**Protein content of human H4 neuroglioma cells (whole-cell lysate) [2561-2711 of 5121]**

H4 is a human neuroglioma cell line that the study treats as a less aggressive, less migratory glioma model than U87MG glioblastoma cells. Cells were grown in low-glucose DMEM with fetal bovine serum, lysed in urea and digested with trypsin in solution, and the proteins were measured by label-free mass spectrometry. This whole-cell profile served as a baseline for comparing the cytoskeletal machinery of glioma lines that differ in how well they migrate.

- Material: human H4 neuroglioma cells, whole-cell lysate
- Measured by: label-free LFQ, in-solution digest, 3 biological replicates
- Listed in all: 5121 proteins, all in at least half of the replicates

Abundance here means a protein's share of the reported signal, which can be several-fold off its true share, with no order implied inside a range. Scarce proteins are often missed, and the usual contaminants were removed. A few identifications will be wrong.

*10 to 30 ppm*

| symbol | protein name |
| --- | --- |
| ABCB7 | Iron-sulfur clusters transporter ABCB7, mitochondrial |
| ABI1 | Abl interactor 1 |
| ACSF2 | Medium-chain acyl-CoA ligase ACSF2, mitochondrial |
| ACTR1B | Beta-centractin |
| ADD2 | Beta-adducin |
| ADI1 | Acireductone dioxygenase |
| AHR | Aryl hydrocarbon receptor |
| AK3 | GTP:AMP phosphotransferase AK3, mitochondrial |
| ALG1 | Chitobiosyldiphosphodolichol beta-mannosyltransferase |
| ANKRD52 | Serine/threonine-protein phosphatase 6 regulatory ankyrin repeat subunit C |
| APLP2 | Amyloid beta precursor like protein 2 |
| ARHGAP17 | Rho GTPase-activating protein 17 |
| ARHGEF7 | Rho guanine nucleotide exchange factor 7 |
| ARID1A | AT-rich interactive domain-containing protein 1A |
| ATAD2 | ATPase family AAA domain-containing protein 2 |
| B3GAT3 | Galactosylgalactosylxylosylprotein 3-beta-glucuronosyltransferase 3 |
| BCKDHA | 2-oxoisovalerate dehydrogenase subunit alpha, mitochondrial |
| BCKDK | Branched-chain alpha-ketoacid dehydrogenase kinase |
| BUD31 | Protein BUD31 homolog |
| CAMSAP2 | Calmodulin-regulated spectrin-associated protein 2 |
| CASP1 | Caspase-1 |
| CC2D1B | Coiled-coil and C2 domain-containing protein 1B |
| CCN1 | CCN family member 1 |
| CCNB1 | G2/mitotic-specific cyclin-B1 |
| CDC42BPA | Serine/threonine-protein kinase MRCK alpha |
| CDK5 | Cyclin-dependent kinase 5 |
| CELF1 | CUGBP Elav-like family member 1 |
| CHPF | Chondroitin sulfate synthase 2 |
| CHTOP | Chromatin target of PRMT1 protein |
| CIAO1 | Probable cytosolic iron-sulfur protein assembly protein CIAO1 |
| CLIP2 | CAP-Gly domain-containing linker protein 2 |
| CLUH | Clustered mitochondria protein homolog |
| COA7 | Cytochrome c oxidase assembly factor 7 |
| COMMD4 | COMM domain-containing protein 4 |
| CORO7 | Coronin-7 |
| CRKL | Crk-like protein |
| CYBC1 | Cytochrome b-245 chaperone 1 |
| DBI | Acyl-CoA-binding protein |
| DBT | Lipoamide acyltransferase component of branched-chain alpha-keto acid dehydrogenase complex, mitochondrial |
| DCTPP1 | dCTP pyrophosphatase 1 |
| DDX28 | Probable ATP-dependent RNA helicase DDX28 |
| DIMT1 | Dimethyladenosine transferase |
| DRG2 | Developmentally-regulated GTP-binding protein 2 |
| EIF2D | Eukaryotic translation initiation factor 2D |
| ELOVL1 | Very long chain fatty acid elongase 1 |
| ELP1 | Elongator complex protein 1 |
| EMC8 | ER membrane protein complex subunit 8 |
| EML3 | Echinoderm microtubule-associated protein-like 3 |
| EPB41L3 | Band 4.1-like protein 3 |
| EPDR1 | Mammalian ependymin-related protein 1 |
| ERBIN | Erbin |
| ERI3 | ERI1 exoribonuclease 3 |
| EXOSC7 | Exosome complex component RRP42 |
| FIS1 | Mitochondrial fission 1 protein |
| FMR1 | Fragile X messenger ribonucleoprotein 1 |
| FYCO1 | FYVE and coiled-coil domain-containing protein 1 |
| GABPA | GA-binding protein alpha chain |
| GALNS | N-acetylgalactosamine-6-sulfatase |
| GALNT1 | Polypeptide N-acetylgalactosaminyltransferase 1 |
| GEMIN4 | Gem-associated protein 4 |
| GOLT1B | Vesicle transport protein GOT1B |
| GPC6 | Glypican-6 |
| GTPBP1 | GTP-binding protein 1 |
| GUSB | Beta-glucuronidase |
| HGS | Hepatocyte growth factor-regulated tyrosine kinase substrate |
| HMOX1 | Heme oxygenase 1 |
| IGSF8 | Immunoglobulin superfamily member 8 |
| INTS13 | Integrator complex subunit 13 |
| IRF2BP2 | Interferon regulatory factor 2-binding protein 2 |
| IRF2BPL | Probable E3 ubiquitin-protein ligase IRF2BPL |
| IRF3 | Interferon regulatory factor 3 |
| IST1 | IST1 homolog |
| ITGA1 | Integrin alpha-1 |
| ITPR1 | Inositol 1,4,5-trisphosphate-gated calcium channel ITPR1 |
| ITPR2 | Inositol 1,4,5-trisphosphate-gated calcium channel ITPR2 |
| IVD | Isovaleryl-CoA dehydrogenase, mitochondrial |
| IWS1 | Protein IWS1 homolog |
| KIDINS220 | Kinase D-interacting substrate of 220 kDa |
| LAMTOR2 | Ragulator complex protein LAMTOR2 |
| LANCL2 | LanC-like protein 2 |
| LAS1L | Ribosomal biogenesis protein LAS1L |
| LSM1 | U6 snRNA-associated Sm-like protein LSm1 |
| LUC7L | Putative RNA-binding protein Luc7-like 1 |
| MAN1B1 | Endoplasmic reticulum mannosyl-oligosaccharide 1,2-alpha-mannosidase |
| MAP2 | Microtubule-associated protein 2 |
| MEPCE | 7SK snRNA methylphosphate capping enzyme |
| MRPS28 | Small ribosomal subunit protein bS1m |
| MRPS6 | Small ribosomal subunit protein bS6m |
| MYO18A | Unconventional myosin-XVIIIa |
| NDUFS4 | NADH dehydrogenase [ubiquinone] iron-sulfur protein 4, mitochondrial |
| NFKB2 | Nuclear factor NF-kappa-B p100 subunit |
| NHERF1 | Na(+)/H(+) exchange regulatory cofactor NHE-RF1 |
| NMI | N-myc-interactor |
| NOL3 | Nucleolar protein 3 |
| NOP14 | Nucleolar protein 14 |
| NOTCH2 | Neurogenic locus notch homolog protein 2 |
| NQO2 | Ribosyldihydronicotinamide dehydrogenase [quinone] |
| NUDT16 | U8 snoRNA-decapping enzyme |
| PANX1 | Pannexin-1 |
| PDIA5 | Protein disulfide-isomerase A5 |
| PHF14 | PHD finger protein 14 |
| PIP4P1 | Type 1 phosphatidylinositol 4,5-bisphosphate 4-phosphatase |
| PLK1 | Serine/threonine-protein kinase PLK1 |
| PMM2 | Phosphomannomutase 2 |
| POLR2H | DNA-directed RNA polymerases I, II, and III subunit RPABC3 |
| POMK | Protein O-mannose kinase |
| POMP | Proteasome maturation protein |
| PRCP | Lysosomal Pro-X carboxypeptidase |
| PUS1 | Pseudouridylate synthase 1 homolog |
| PUS7 | Pseudouridylate synthase 7 homolog |
| RAB27A | Ras-related protein Rab-27A |
| RAB5B | Ras-related protein Rab-5B |
| RABGGTA | Geranylgeranyl transferase type-2 subunit alpha |
| RANBP3 | Ran-binding protein 3 |
| RBM27 | RNA-binding protein 27 |
| RETSAT | All-trans-retinol 13,14-reductase |
| RNF31 | E3 ubiquitin-protein ligase RNF31 |
| RPAP1 | RNA polymerase II-associated protein 1 |
| RRP1B | Ribosomal RNA processing protein 1 homolog B |
| RRP8 | Ribosomal RNA-processing protein 8 |
| SH3KBP1 | SH3 domain-containing kinase-binding protein 1 |
| SHCBP1 | SHC SH2 domain-binding protein 1 |
| SLC12A7 | Solute carrier family 12 member 7 |
| SLC12A9 | Solute carrier family 12 member 9 |
| SLC38A2 | Sodium-coupled neutral amino acid symporter 2 |
| SNX12 | Sorting nexin-12 |
| SPECC1L | Cytospin-A |
| SPNS1 | Protein spinster homolog 1 |
| SRPK2 | SRSF protein kinase 2 |
| SUGT1 | Protein SGT1 homolog |
| SYNM | Synemin |
| TACC1 | Transforming acidic coiled-coil-containing protein 1 |
| TCEAL3/TCEAL5/TCEAL6 | Transcription elongation factor A protein-like 3 |
| TCF25 | Ribosome quality control complex subunit TCF25 |
| THOC5 | THO complex subunit 5 |
| THUMPD1 | THUMP domain-containing protein 1 |
| TIMM8B | Mitochondrial import inner membrane translocase subunit Tim8 B |
| TJAP1 | Tight junction-associated protein 1 |
| TLN2 | Talin-2 |
| TMEM165 | Putative divalent cation/proton antiporter TMEM165 |
| TRMT1L | tRNA (guanine(27)-N(2))-dimethyltransferase |
| TTC17 | Tetratricopeptide repeat protein 17 |
| TTI1 | TELO2-interacting protein 1 homolog |
| TUBA4A | Tubulin alpha-4A chain |
| UBA7 | Ubiquitin-like modifier-activating enzyme 7 |
| UTP18 | U3 small nucleolar RNA-associated protein 18 homolog |
| VPS18 | Vacuolar protein sorting-associated protein 18 homolog |
| WDR46 | WD repeat-containing protein 46 |
| YES1 | Tyrosine-protein kinase Yes |
| ZC3H14 | Zinc finger CCCH domain-containing protein 14 |
| ZNG1B | Zinc-regulated GTPase metalloprotein activator 1B |